## Rattus norvegicus Syn3, Synapsin-3

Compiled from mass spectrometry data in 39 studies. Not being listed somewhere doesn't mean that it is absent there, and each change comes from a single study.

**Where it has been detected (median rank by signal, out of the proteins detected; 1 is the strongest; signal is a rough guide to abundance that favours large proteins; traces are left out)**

- lateral septum — no. 640 of 3800 (1 study)
- visual cortex — no. 560 of 1900 (1 study)
- medial amygdala — no. 1000 of 4500 (1 study)
- spinal cord — no. 1400 of 5500 (4 studies, 800 to 2000)
- brain — no. 1100 of 3200 (9 studies, middle half 1000 to 1600)
- neocortex — no. 1200 of 3300 (1 study)
- cortical neurons — no. 1400 of 3300 (2 studies, 1100 to 1700)
- frontal cortex — no. 1800 of 5800 (2 studies, 700 to 3000)
- hippocampus — no. 1600 of 4200 (10 studies, middle half 1300 to 2000)
- nucleus accumbens — no. 2100 of 5900 (2 studies, 2000 to 2300)
- spinal dorsal horn — no. 1100 of 1700 (1 study)
- neurointermediate lobe of pituitary — no. 2400 of 7400 (2 studies, 2200 to 2600)
- cerebral cortex — no. 1800 of 3900 (1 study)
- cerebellar white matter — no. 2100 of 4900 (1 study)
- cerebellum molecular layer — no. 2200 of 5100 (1 study)
- medial prefrontal cortex — no. 2300 of 4500 (1 study)

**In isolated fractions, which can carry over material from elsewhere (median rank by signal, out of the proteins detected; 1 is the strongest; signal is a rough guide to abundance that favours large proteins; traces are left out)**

- brain, synaptic vesicles — no. 130 of 2300 (2 studies)

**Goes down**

- MCAO with 14 days reperfusion vs sham — right cerebral cortex of adult rats — 1.7-fold (n=4)

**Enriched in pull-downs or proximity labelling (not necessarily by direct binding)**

- wild-type 14-3-3 pull-down vs K49E mutant 14-3-3 pull-down, both with vehicle — GST-14-3-3 epsilon pull-downs from cortical neuron lysate of embryonic rats — quantified only in WT vehicle (n=3)

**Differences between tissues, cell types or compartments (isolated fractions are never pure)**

- synaptic vesicle fraction vs synaptosome fraction — Rattus norvegicus brain — 4-fold higher (n=3)
- liver vs brain — Rattus norvegicus — quantified only in brain (n=8, technical repeats)